# Dihydropyrimidinase (dpys) in Danio rerio

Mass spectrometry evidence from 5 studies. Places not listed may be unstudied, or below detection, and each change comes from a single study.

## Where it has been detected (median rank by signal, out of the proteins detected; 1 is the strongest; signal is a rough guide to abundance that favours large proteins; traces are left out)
• liver  rank 270 of 3000 (2 studies, 220 to 320)
• gastrointestinal tract  rank 220 of 1700 (1 study)
• endothelial cells  rank 1300 of 2000 (1 study)
• larva  rank 2700 of 6000 (1 study)